**Protein composition of tempeh (Rhizopus-fermented soybean) (1 to 263 of 1053)**

Tempeh is made by fermenting cooked, dehulled soybeans with the mould Rhizopus, whose mycelium binds the beans into a cake. The whole cake was digested, and its proteins were matched to soybean and fungal proteomes.

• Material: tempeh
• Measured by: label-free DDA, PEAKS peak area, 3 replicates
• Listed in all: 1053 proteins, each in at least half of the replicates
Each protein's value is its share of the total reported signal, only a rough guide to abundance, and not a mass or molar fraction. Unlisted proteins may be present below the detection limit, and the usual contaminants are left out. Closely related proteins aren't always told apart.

rank	gene	accession	protein	organism	abundance (ppm)	found_in
1	GY4	P02858	Glycinin G4	Glycine max	180000	3/3
2	GY1	P04776	Glycinin G1	Glycine max	180000	3/3
3	CG-2	P0DO15	Beta-conglycinin alpha subunit 2	Glycine max	110000	3/3
4	GY2	P04405	Glycinin G2	Glycine max	96000	3/3
5	Ti-a	Q39898	Kunitz trypsin inhibitor	Glycine max	81000	3/3
6	GY5	P04347	Glycinin G5	Glycine max	69000	3/3
7	CG-1	P11827	Beta-conglycinin alpha' subunit	Glycine max	65000	3/3
8	CG-4	F7J077	Beta-conglycinin beta subunit 2	Glycine max	23000	3/3
9	P19594	P19594	2S seed storage albumin protein	Glycine max	23000	3/3
10	D-II	I1MQD2	Bowman-Birk serine protease inhibitors family domain-containing protein	Glycine max	22000	3/3
11	GY3	P11828	Glycinin G3	Glycine max	18000	3/3
12	GLYMA_09G158600	I1L3Q2	Bowman-Birk serine protease inhibitors family domain-containing protein	Glycine max	14000	3/3
13	GLYMA_09G185500	K7LEQ5	Dehydrin	Glycine max	8500	3/3
14	LOX1.3	P09186	Seed linoleate 9S-lipoxygenase-3	Glycine max	7100	3/3
15	LE1	P05046	Lectin	Glycine max	7000	3/3
16	LOC547892	Q9ZNZ4	Napin-type 2S albumin 1	Glycine max	6900	3/3
17	BG	P13917	Basic 7S globulin	Glycine max	5600	3/3
18	P29531	P29531	P24 oleosin isoform B	Glycine max	4500	3/3
19	GLYMA_14G117700	I1MAC4	Bowman-Birk serine protease inhibitors family domain-containing protein	Glycine max	4200	3/3
20	PM31	Q9XET1	Seed maturation protein PM31	Glycine max	3900	3/3
21	LOX1.1	P08170	Seed linoleate 13S-lipoxygenase-1	Glycine max	3300	3/3
22	LOC100786618	I1L957	Late embryogenesis abundant protein ECP63-like domain-containing protein	Glycine max	3200	3/3
23	Q8RVH5	Q8RVH5	Basic 7S globulin 2	Glycine max	3200	3/3
24	GLYMA_20G147600	I1NGG4	SMP domain-containing protein	Glycine max	3100	3/3
25	SBP	Q04672	Sucrose-binding protein	Glycine max	3100	3/3
26	GLYMA_10G246500	A0A0R0HYM3	Cupin type-1 domain-containing protein	Glycine max	2300	3/3
27	P34	O64458	34 kDa maturing seed protein	Glycine max	2100	3/3
28	GLYMA_13G291800	I1M3M9	Seed biotin-containing protein SBP65	Glycine max	2000	3/3
29	LOX2	I1M596	Lipoxygenase	Glycine max	1700	3/3
30	GLYMA_02G145700	I1JF86	Cupin type-1 domain-containing protein	Glycine max	1700	3/3
31	P29530	P29530	P24 oleosin isoform A	Glycine max	1700	3/3
32	GLYMA_10G247500	I1LE41	SMP domain-containing protein	Glycine max	1600	3/3
33	KTI1	C6SWW4	Uncharacterized protein	Glycine max	1500	3/3
34	MAT1	Q42447	Maturation protein	Glycine max	1400	3/3
35	pGmPM18	Q9ZTY1	35 kDa seed maturation protein	Glycine max	1400	3/3
36	GLYMA_06G283900	A0A0R0JWF4	Seed biotin-containing protein SBP65	Glycine max	1300	3/3
37	LOC100809281	I1L849	SMP domain-containing protein	Glycine max	1300	3/3
38	GLYMA_07G034800	I1KH67	Lipoxygenase	Glycine max	1200	3/3
39	PGMPM10	Q39801	51 kDa seed maturation protein	Glycine max	1200	3/3
40	PM30	Q9XET0	Seed maturation protein PM30	Glycine max	1200	3/3
41	LOC100306353	C6SZ13	Oleosin	Glycine max	1200	3/3
42	GLYMA_13G035200	A0A0R4J4U4	Alcohol dehydrogenase 1	Glycine max	1100	3/3
43	LOC732637	Q39873	Lea protein	Glycine max	1000	3/3
44	Gm	I7FST9	Protein disulfide-isomerase	Glycine max	920	3/3
45	PM39	K7LDT9	Low-temperature-induced 65 kDa protein	Glycine max	890	3/3
46	GLYMA_10G189900	A0A0R0HVK7	EF-hand domain-containing protein	Glycine max	880	3/3
47	GLYMA_10G155300	A0A0R0I4F6	Uncharacterized protein	Glycine max	780	3/3
48	LOC100809384	A0A0R0J965	Uncharacterized protein	Glycine max	670	3/3
49	MP2	Q39871	Late embryongenesis abundant protein	Glycine max	660	3/3
50	LOC100798239	I1KYW3	Uncharacterized protein	Glycine max	550	3/3
51	GLYMA_13G194400	I1M0P6	Albumin I chain a domain-containing protein	Glycine max	540	3/3
52	RHIMIDRAFT_227424	A0A2G4SS47	Phosphoenolpyruvate carboxykinase (ATP)	Rhizopus microsporus	540	3/3
53	LOC100306228	I1K554	Knottin scorpion toxin-like domain-containing protein	Glycine max	530	3/3
54	PM22	Q9XER5	Seed maturation protein PM22	Glycine max	520	3/3
55	LOC100800029	I1KZW8	Plastid lipid-associated protein/fibrillin conserved domain-containing protein	Glycine max	520	3/3
56	LOC100783902	I1KC70	Glyceraldehyde-3-phosphate dehydrogenase	Glycine max	500	3/3
57	RHIMIDRAFT_243645	A0A2G4SLM0	Elongation factor 1-alpha	Rhizopus microsporus	460	3/3
58	GLYMA_13G237700	I1M222	Maturation protein pPM32	Glycine max	460	3/3
59	RHIMIDRAFT_196188	A0A2G4T7X5	ATP synthase subunit alpha	Rhizopus microsporus	450	3/3
60	GLYMA_12G071600	A0A0R0H2H7	Cupin type-1 domain-containing protein	Glycine max	440	3/3
61	LOC100813415	I1LHP6	Cupin type-1 domain-containing protein	Glycine max	440	3/3
62	LOC100306653	C6T0B5	Uncharacterized protein	Glycine max	420	3/3
63	RHIMIDRAFT_225386	A0A2G4SZZ9	ATP synthase subunit beta	Rhizopus microsporus	420	3/3
64	GLYMA_11G153800	A0A0R4J4L3	Annexin	Glycine max	420	3/3
65	LOC100797606	I1N5S0	Formate dehydrogenase mitochondrial	Glycine max	390	3/3
66	RHIMIDRAFT_196779	A0A2G4TAG1	Malate dehydrogenase	Rhizopus microsporus	380	3/3
67	LOC100801440	K7MID0	Low-temperature-induced 65 kDa protein	Glycine max	330	3/3
68	RHIMIDRAFT_193123	A0A2G4SXB8	Uncharacterized protein	Rhizopus microsporus	310	3/3
69	LOC547931	Q42795	Beta-amylase	Glycine max	310	3/3
70	GLYMA_02G222400	I1JH86	Fructose-bisphosphate aldolase	Glycine max	280	3/3
71	gGmpm9	Q01527	Maturation protein	Glycine max	260	3/3
72	GLYMA_11G252800	I1LN49	DUF1264 domain-containing protein	Glycine max	250	3/3
73	GLYMA_06G078700	K7KTR9	Oleosin	Glycine max	250	3/3
74	GLYMA_08G346600	A0A0R0IWK3	Uncharacterized protein	Glycine max	230	3/3
75	OsI_11462	A2XGF3	Cupin type-1 domain-containing protein	Oryza sativa	210	3/3
76	OsI_10237	B8APM5	Elongation factor 1-alpha	Oryza sativa	190	3/3
77	SOD1	Q7M1R5	Superoxide dismutase [Cu-Zn]	Glycine max	190	3/3
78	LOC100800510	I1MIA8	EF-hand domain-containing protein	Glycine max	170	3/3
79	SLE2	I1JLC8	Protein SLE2	Glycine max	170	3/3
80	GLYMA_05G004300	A0A0R0JP17	Oleosin	Glycine max	170	3/3
81	LOC100527731	C6T588	Bet v I/Major latex protein domain-containing protein	Glycine max	170	3/3
82	LOC100500475	C6T1V2	SHSP domain-containing protein	Glycine max	170	3/3
83	IFR2	Q9SDZ0	Isoflavone reductase homolog 2	Glycine max	160	3/3
84	GLYMA_18G157800	I1N1Y7	Uncharacterized protein	Glycine max	160	3/3
85	GASA26	A0A0R0FKI8	Snakin-2	Glycine max	160	3/3
86	LOC100806808	I1NAH1	Uncharacterized protein	Glycine max	150	3/3
87	RPS0	A0A2G4T912	Small ribosomal subunit protein uS2	Rhizopus microsporus	140	3/3
88	LOC100780895	K7K4G2	Cupin type-1 domain-containing protein	Glycine max	140	3/3
89	GLYMA_13G189500	I1M0K3	Cysteine proteinase inhibitor	Glycine max	130	3/3
90	CYP2	A0A0R0H9T5	Peptidyl-prolyl cis-trans isomerase 2	Glycine max	130	3/3
91	RHIMIDRAFT_244948	A0A2G4SQR6	Flavocytochrome c	Rhizopus microsporus	130	3/3
92	GmPM12	O23957	Dehydrin	Glycine max	130	3/3
93	LOC100301903	I1JUP4	Oleosin	Glycine max	130	3/3
94	RHIMIDRAFT_295779	A0A2G4SFU6	Pyruvate carboxylase	Rhizopus microsporus	130	3/3
95	RHIMIDRAFT_215438	A0A2G4SUH6	60S ribosomal protein L21-A	Rhizopus microsporus	130	3/3
96	PM41	Q9SWB2	Seed maturation protein PM41	Glycine max	130	3/3
97	LOC100500307	A0A0R0L186	Uncharacterized protein	Glycine max	110	3/3
98	GMPM1	Q01417	18 kDa seed maturation protein	Glycine max	110	3/3
99	LOC100790356	I1JGR5	Heat shock 70 kDa protein	Glycine max	110	3/3
100	GLYMA_07G115900	I1KJI7	Nucleoside diphosphate kinase	Glycine max	100	3/3
101	LOC100306255	C6SYM8	GPI-anchored protein	Glycine max	95	3/3
102	LOC100820616	I1KRJ7	Peroxiredoxin	Glycine max	94	3/3
103	RHIMIDRAFT_287486	A0A2G4SVY1	Glyceraldehyde-3-phosphate dehydrogenase	Rhizopus microsporus	93	3/3
104	LOC100779764	I1LZ03	Large ribosomal subunit protein uL4 C-terminal domain-containing protein	Glycine max	92	3/3
105	LOC100817318	C6TFC1	Non-specific lipid-transfer protein	Glycine max	92	3/3
106	LOC100798067	I1J7G5	Phosphatidylethanolamine-binding protein	Glycine max	92	3/3
107	LOC100783652	C6TMV9	methenyltetrahydrofolate cyclohydrolase	Glycine max	90	3/3
108	GLYMA_04G195100	I1JXJ3	Translation elongation factor EF1B beta/delta subunit guanine nucleotide exchange domain-containing protein	Glycine max	89	3/3
109	LOC100816855	I1M786	Translation elongation factor EF1B beta/delta subunit guanine nucleotide exchange domain-containing protein	Glycine max	87	3/3
110	RHIMIDRAFT_8316	A0A2G4T913	60S ribosomal protein L13	Rhizopus microsporus	85	3/3
111	RHIMIDRAFT_235732	A0A2G4T1T0	Thiolase	Rhizopus microsporus	83	3/3
112	GLYMA_20G196600	A0A0R0EDR0	Oleosin	Glycine max	82	3/3
113	RHIMIDRAFT_213046	A0A2G4T0V1	phosphopyruvate hydratase	Rhizopus microsporus	82	3/3
114	LOC100776330	A0A0R4J4C3	Elongation factor 1-alpha	Glycine max	81	3/3
115	LOC100811084	I1JPW5	phosphopyruvate hydratase	Glycine max	81	3/3
116	KTI2	P25273	Kunitz-type trypsin inhibitor KTI2	Glycine max	80	3/3
117	GLYMA_09G192800	A0A0R0IAF2	Glutaredoxin-dependent peroxiredoxin	Glycine max	79	3/3
118	EU4	I1K3K3	Urease	Glycine max	78	3/3
119	GLYMA_13G177800	I1M090	40S ribosomal protein S6	Glycine max	77	3/3
120	LOC100305847	C6SWV3	Uncharacterized protein	Glycine max	73	3/3
121	LOC100815550	I1JRC2	Lipoxygenase	Glycine max	73	3/3
122	LOC100306570	C6SZX7	Glutathione peroxidase	Glycine max	73	3/3
123	P58A	A0A0P0VG31	DnaJ protein P58IPK homolog A	Oryza sativa	72	2/3
124	RHIMIDRAFT_243910	A0A2G4TA72	Polyadenylate-binding protein	Rhizopus microsporus	71	3/3
125	RHIMIDRAFT_250640	A0A2G4SXH5	Ribosomal protein L2	Rhizopus microsporus	70	3/3
126	RHIMIDRAFT_311451	A0A2G4T317	Uncharacterized protein	Rhizopus microsporus	69	3/3
127	OsI_06028	B8AII9	Glyceraldehyde-3-phosphate dehydrogenase	Oryza sativa	69	3/3
128	Q948P5	Q948P5	Ferritin-4, chloroplastic	Glycine max	69	3/3
129	SLE1	I1N2Z5	Protein SLE1	Glycine max	69	3/3
130	RHIMIDRAFT_104601	A0A2G4T0Y3	70 kDa heat shock protein 3	Rhizopus microsporus	68	3/3
131	RHIMIDRAFT_309308	A0A2G4SJU9	60S ribosomal protein L4-B	Rhizopus microsporus	68	3/3
132	LOC100527742	C6K8D0	Trypsin inhibitor 26 kDa isoform	Glycine max	67	3/3
133	RHIMIDRAFT_287471	A0A2G4SVW7	ADP/ATP translocase	Rhizopus microsporus	67	3/3
134	LOC100796543	K7LP96	RRM domain-containing protein	Glycine max	66	3/3
135	RHIMIDRAFT_308427	A0A2G4SWU6	Phosphoglycerate kinase	Rhizopus microsporus	66	3/3
136	LOC100788357	I1MJ86	Tr-type G domain-containing protein	Glycine max	65	3/3
137	RHIMIDRAFT_243310	A0A2G4T8A0	40S ribosomal protein S14	Rhizopus microsporus	64	3/3
138	LOC100808941	I1NAI0	Uncharacterized protein	Glycine max	62	3/3
139	RHIMIDRAFT_211808	A0A2G4T6J6	Heat shock protein 60 (Antigen HIS-62)	Rhizopus microsporus	60	3/3
140	LOC100805754	I1LLR5	Gamma-interferon-inducible lysosomal thiol reductase	Glycine max	59	3/3
141	LOC100794783	I1N5I8	Oleosin	Glycine max	59	3/3
142	RHIMIDRAFT_201884	A0A2G4SW49	Citrate synthase	Rhizopus microsporus	59	3/3
143	GLYMA_03G205800	I1JQD4	40S ribosomal protein S28	Glycine max	59	3/3
144	GLYMA_08G165400	A0A0R0IRH4	Phosphoglycerate kinase	Glycine max	58	3/3
145	RHIMIDRAFT_206831	A0A2G4SKM7	Heat shock cognate protein 70	Rhizopus microsporus	58	3/3
146	LOC100804300	I1JFX0	UspA domain-containing protein	Glycine max	57	3/3
147	RHIMIDRAFT_219306	A0A2G4SJ46	NAD-specific glutamate dehydrogenase	Rhizopus microsporus	57	3/3
148	RHIMIDRAFT_28881	A0A2G4SQH6	Triosephosphate isomerase	Rhizopus microsporus	56	3/3
149	RHIMIDRAFT_301691	A0A2G4SJM5	Probable electron transfer flavoprotein subunit beta	Rhizopus microsporus	55	3/3
150	GLYMA_16G100400	K7MGG1	Knottin scorpion toxin-like domain-containing protein	Glycine max	55	3/3
151	GLYMA_17G223300	A0A0R0FSB9	Uncharacterized protein	Glycine max	54	3/3
152	RHIMIDRAFT_247157	A0A2G4T6M0	Thiolase	Rhizopus microsporus	53	3/3
153	GLYMA_15G095300	A0A0R0FZ23	40S ribosomal protein S14	Glycine max	52	3/3
154	RHIMIDRAFT_244183	A0A2G4SSG3	Ribosomal protein rps17	Rhizopus microsporus	52	3/3
155	RHIMIDRAFT_261861	A0A2G4SLH7	Voltage-dependent ion-selective channel	Rhizopus microsporus	52	3/3
156	ATPA	Q01915	ATP synthase subunit alpha, mitochondrial	Glycine max	52	3/3
157	RHIMIDRAFT_197836	A0A2G4T6C2	Isocitrate lyase	Rhizopus microsporus	50	3/3
158	LOC100801918	A0A0R0JL19	Alcohol dehydrogenase	Glycine max	50	3/3
159	LOC100797704	I1KUG6	Actin	Glycine max	50	3/3
160	Cyp1	Q8W171	Peptidyl-prolyl cis-trans isomerase 1	Glycine max	50	3/3
161	LOC100797948	A0A0R4J4C8	ATP synthase subunit beta	Glycine max	48	3/3
162	LOC100779969	A0A0R0GA14	SHSP domain-containing protein	Glycine max	48	3/3
163	RHIMIDRAFT_239564	A0A2G4SPS3	60S ribosomal protein L8	Rhizopus microsporus	47	3/3
164	RHIMIDRAFT_198001	A0A2G4T6X0	Glyceraldehyde-3-phosphate dehydrogenase	Rhizopus microsporus	47	3/3
165	RHIMIDRAFT_236363	A0A2G4T051	Aconitate hydratase mitochondrial	Rhizopus microsporus	46	3/3
166	LOC100779390	I1LVC1	Dehydrin	Glycine max	45	3/3
167	RHIMIDRAFT_308299	A0A2G4SY22	phosphopyruvate hydratase	Rhizopus microsporus	45	3/3
168	RHIMIDRAFT_249726	A0A2G4T2B8	CipC protein	Rhizopus microsporus	45	3/3
169	Mdh1	Q9SPB8	Malate dehydrogenase	Glycine max	45	3/3
170	GLYMA_09G004300	A0A0R0I5Z8	Lactoylglutathione lyase	Glycine max	45	3/3
171	LOC100811024	C6TGW1	Reticulon-like protein	Glycine max	45	3/3
172	TENA_E	Q9SWB6	Probable bifunctional TENA-E protein	Glycine max	44	3/3
173	RHIMIDRAFT_239349	A0A2G4SP29	40S ribosomal protein S6	Rhizopus microsporus	43	3/3
174	GLYMA_20G164700	I1NH02	GH18 domain-containing protein	Glycine max	43	3/3
175	RHIMIDRAFT_239812	A0A2G4SNM2	DNA damage-binding protein 1-like protein	Rhizopus microsporus	43	2/3
176	GLYMA_08G025900	I1KPN5	ER-binding immunoglobulin protein BIP2	Glycine max	43	3/3
177	LOC100809872	I1K198	Oleosin	Glycine max	42	3/3
178	RHIMIDRAFT_266186	A0A2G4T633	5-methyltetrahydropteroyltriglutamate--homocysteine S-methyltransferase	Rhizopus microsporus	42	3/3
179	GLYMA_02G047800	A0A0R4J2M7	40S ribosomal protein S4	Glycine max	42	3/3
180	LOC100818233	I1LQR8	Osmotin-like protein	Glycine max	42	3/3
181	RHIMIDRAFT_200299	A0A2G4SZW4	Nascent polypeptide-associated complex subunit beta	Rhizopus microsporus	41	3/3
182	RHIMIDRAFT_307732	A0A2G4T8F2	40S ribosomal protein S27	Rhizopus microsporus	40	3/3
183	RHIMIDRAFT_235690	A0A2G4T1Q3	Hyaluronan/mRNA-binding protein domain-containing protein	Rhizopus microsporus	40	3/3
184	GLYMA_16G106300	I1MMI6	60S ribosomal protein L13	Glycine max	40	3/3
185	LOC100813342	I1KVR2	Ribosomal protein L30 ferredoxin-like fold domain-containing protein	Glycine max	39	3/3
186	H2B.5	A2WKT4	Histone H2B.5	Oryza sativa	39	3/3
187	RHIMIDRAFT_287569	A0A2G4SWU0	alanine transaminase	Rhizopus microsporus	39	3/3
188	RHIMIDRAFT_229942	A0A2G4SLD7	Putative aldehyde dehydrogenase	Rhizopus microsporus	39	3/3
189	CAM3	A2WNH1	Calmodulin-3	Oryza sativa	38	3/3
190	LOC100817666	I1JL98	Uncharacterized protein	Glycine max	37	3/3
191	LOC100816629	I1JXY0	Transmembrane protein	Glycine max	37	3/3
192	GLYMA_03G241400	K7KGR3	Uncharacterized protein	Glycine max	37	3/3
193	RHIMIDRAFT_229709	A0A2G4SLV0	Superoxide dismutase	Rhizopus microsporus	37	3/3
194	RHIMIDRAFT_196016	A0A2G4T9R4	Gamma-actin	Rhizopus microsporus	37	3/3
195	LOC100527838	I1J8M4	Large ribosomal subunit protein uL2 C-terminal domain-containing protein	Glycine max	36	3/3
196	LOC100779976	I1MC31	Histidine kinase/HSP90-like ATPase domain-containing protein	Glycine max	36	3/3
197	RHIMIDRAFT_242693	A0A2G4SF35	Succinate dehydrogenase [ubiquinone] flavoprotein subunit mitochondrial	Rhizopus microsporus	36	3/3
198	GLYMA_06G114700	A0A0R0JFJ6	Thioredoxin domain-containing protein	Glycine max	36	3/3
199	LOC100499941	C6SYG6	GPI-anchored protein	Glycine max	36	3/3
200	LOC100805016	C6TGZ7	Uncharacterized protein	Glycine max	36	3/3
201	LOC100794728	I1MUH0	Oleosin	Glycine max	36	3/3
202	GLYMA_20G168100	I1NH37	60S ribosomal protein L3	Glycine max	35	3/3
203	LOC100792206	I1JQ42	Ubiquitin-like domain-containing protein	Glycine max	35	3/3
204	LOC100802984	I1KID4	Remorin C-terminal domain-containing protein	Glycine max	34	3/3
205	GLYMA_18G132100	A0A368UGJ6	Snakin-2	Glycine max	33	3/3
206	LOC100499720	C6SVV1	TRASH domain-containing protein	Glycine max	33	3/3
207	CHI1A	Q93XE6	Chalcone--flavanone isomerase 1A	Glycine max	33	3/3
208	RHIMIDRAFT_196885	A0A2G4T9G1	EF-hand	Rhizopus microsporus	33	3/3
209	RHIMIDRAFT_285564	A0A2G4SN09	Ribosomal protein S5 domain 2-like protein	Rhizopus microsporus	33	3/3
210	LOC100499810	C6SWX1	40S ribosomal protein S25	Glycine max	32	3/3
211	RHIMIDRAFT_284892	A0A2G4T883	Fructose-bisphosphate aldolase	Rhizopus microsporus	32	3/3
212	RPS1	A0A2G4SXH2	Small ribosomal subunit protein eS1	Rhizopus microsporus	32	3/3
213	RHIMIDRAFT_205017	A0A2G4SPX9	Heat shock protein 90	Rhizopus microsporus	31	3/3
214	GLYMA_03G050100	I1JL80	Ferritin	Glycine max	31	3/3
215	GLYMA_12G078100	I1LR60	RuBisCO large subunit-binding protein subunit alpha chloroplastic	Glycine max	31	3/3
216	GASA27	A0A0R0FHN7	Snakin-1	Glycine max	30	3/3
217	EF1BGAMMA3	C6TNT2	EF1Bgamma class glutathione S-transferase	Glycine max	30	3/3
218	RHIMIDRAFT_241092	A0A2G4SJD0	peptidylprolyl isomerase	Rhizopus microsporus	30	3/3
219	LOC100805318	A0A0R0FJR0	Small ribosomal subunit protein uS2	Glycine max	30	3/3
220	GLYMA_15G147700	C6SWG4	40S ribosomal protein S21	Glycine max	30	3/3
221	LOC100817746	I1KHZ4	Large ribosomal subunit protein uL18 C-terminal eukaryotes domain-containing protein	Glycine max	30	3/3
222	RHIMIDRAFT_208189	A0A2G4SHL2	Malate synthase	Rhizopus microsporus	29	3/3
223	RHIMIDRAFT_55347	A0A2G4T4M3	Pyruvate kinase	Rhizopus microsporus	29	3/3
224	GLYMA_10G246400	A0A0R0I6G3	Cupin type-1 domain-containing protein	Glycine max	29	2/3
225	LOC100796009	I1N5R9	Formate dehydrogenase mitochondrial	Glycine max	29	3/3
226	LOC100817464	A0A0R4J2P7	thioredoxin-dependent peroxiredoxin	Glycine max	29	3/3
227	LOC100306699	C6T0H9	60S ribosomal protein L23	Glycine max	29	3/3
228	RHIMIDRAFT_132655	A0A2G4SVQ6	Malate dehydrogenase	Rhizopus microsporus	29	3/3
229	RHIMIDRAFT_285295	A0A2G4SRB9	LuxS/MPP-like metallohydrolase	Rhizopus microsporus	29	3/3
230	LOC100787615	I1M0W1	Dehydrin	Glycine max	28	3/3
231	GLYMA_06G160300	K7KVC7	Knottin scorpion toxin-like domain-containing protein	Glycine max	28	3/3
232	LOC100811654	C6TMB5	60S ribosomal protein L12	Glycine max	28	3/3
233	ALDH2B5	I1KXG9	Aldehyde dehydrogenase domain-containing protein	Glycine max	28	3/3
234	LOC100305798	C6SWN5	60S ribosomal protein L34	Glycine max	28	3/3
235	LOC100810595	A0A0R0K6C1	Calnexin	Glycine max	28	3/3
236	LOC100795933	I1KTX8	Phosphoglycerate kinase	Glycine max	27	3/3
237	KTI-2	B1ACD5	Kunitz trypsin protease inhibitor	Glycine max	27	3/3
238	RHIMIDRAFT_303847	A0A2G4T091	Thioredoxin-like protein	Rhizopus microsporus	27	3/3
239	LOC100305594	C6SVT0	UspA domain-containing protein	Glycine max	26	3/3
240	LOC100798680	I1JXA0	Cell division cycle protein 48 homolog	Glycine max	26	3/3
241	RHIMIDRAFT_255692	A0A2G4SSB1	P-loop containing nucleoside triphosphate hydrolase protein	Rhizopus microsporus	26	3/3
242	RHIMIDRAFT_142457	A0A2G4SU33	60S acidic ribosomal protein P0	Rhizopus microsporus	26	3/3
243	P19976	P19976	Ferritin-1, chloroplastic	Glycine max	26	3/3
244	RHIMIDRAFT_200035	A0A2G4T0X2	Tubulin alpha chain	Rhizopus microsporus	26	3/3
245	LOC100799288	I1KYW9	Uncharacterized protein	Glycine max	25	3/3
246	RHIMIDRAFT_112786	A0A2G4SZ25	Ribosomal protein L19	Rhizopus microsporus	25	3/3
247	GLYMA_02G005500	A0A0R4J2L9	Malate dehydrogenase	Glycine max	25	3/3
248	RHIMIDRAFT_237465	A0A2G4SUU9	Plectin/eS10 N-terminal domain-containing protein	Rhizopus microsporus	25	3/3
249	GLYMA_10G067500	A0A0R0I177	FAD/NAD(P)-binding domain-containing protein	Glycine max	24	3/3
250	RHIMIDRAFT_285998	A0A2G4T4R1	Elongation factor 1-beta	Rhizopus microsporus	24	3/3
251	LOC100806844	I1NJ85	formate--tetrahydrofolate ligase	Glycine max	24	3/3
252	RPS13	P62302	Small ribosomal subunit protein uS15	Glycine max	23	3/3
253	RHIMIDRAFT_239636	A0A2G4SN28	ADP/ATP translocase	Rhizopus microsporus	23	3/3
254	DHAR1	I1LFD6	DHAR class glutathione S-transferase	Glycine max	23	3/3
255	RHIMIDRAFT_203691	A0A2G4SSV9	Nucleoside diphosphate kinase	Rhizopus microsporus	23	3/3
256	RHIMIDRAFT_228817	A0A2G4SPT9	Tubulin beta chain	Rhizopus microsporus	23	3/3
257	RHIMIDRAFT_109343	A0A2G4T218	hydroxyacid-oxoacid transhydrogenase	Rhizopus microsporus	23	3/3
258	LOC100784140	I1MU00	Small ribosomal subunit protein uS17 N-terminal domain-containing protein	Glycine max	23	3/3
259	GLYMA_08G341900	A0A0R0IWE9	Uncharacterized protein	Glycine max	23	3/3
260	RHIMIDRAFT_90772	A0A2G4T3L8	Aspartate aminotransferase	Rhizopus microsporus	22	3/3
261	RHIMIDRAFT_286388	A0A2G4SIF8	Cytochrome c	Rhizopus microsporus	22	3/3
262	GLYMA_19G247500	A0A0R0F101	Caleosin	Glycine max	22	3/3
263	LOC100778708	I1KBN9	Transmembrane protein	Glycine max	22	3/3

Soybean glycinins and beta-conglycinins lead the list, with Kunitz and Bowman-Birk protease inhibitors, 2S albumins and lectin close behind. Many late-embryogenesis and seed maturation proteins, dehydrins and oleosins are also present. Rhizopus proteins, such as ribosomal proteins and chaperonin subunits, rank far below the soybean proteins.